Uncharacterized GPI-anchored protein At5g19230 (At5g19230) in Arabidopsis thaliana

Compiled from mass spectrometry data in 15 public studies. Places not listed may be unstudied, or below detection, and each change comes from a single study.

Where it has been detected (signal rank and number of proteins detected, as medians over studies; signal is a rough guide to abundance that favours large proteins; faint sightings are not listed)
• root | #1800 of 6600 (5 studies, 1400 to 3000)
• whole plant | #1900 of 4800 (2 studies, 1500 to 2300)
• seedling | #2300 of 6200 (4 studies, 1200 to 3900)
• shoot | #2900 of 6100 (2 studies, 2200 to 3600)
• leaf epidermis | #2600 of 3700 (1 study)

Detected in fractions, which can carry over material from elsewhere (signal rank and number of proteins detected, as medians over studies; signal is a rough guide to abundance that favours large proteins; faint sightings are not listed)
• root, plasma membrane | #310 of 4800 (1 study)
• cultured cells, clathrin-coated vesicles | #980 of 3400 (1 study)

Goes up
• apoplastic fluid from leaves of Arabidopsis thaliana; Albugo candida Nc2 infection (10 days) vs uninfected: 10-fold (n=3)
• Arabidopsis thaliana Col-0 plants; nitrogen starvation vs control with nitrogen: 2.1-fold (n=4)
• Arabidopsis thaliana plants; carbon starvation vs control with carbon, in atg5 knockout: 1.6-fold (n=4)
• Arabidopsis thaliana plants; carbon starvation vs control with carbon, in atg7 knockout: 1.6-fold (n=4)

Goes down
• 8-day-old dark-grown seedlings of Arabidopsis thaliana; lon1-1 mutant vs wild type Col-0: 1.9-fold (n=3)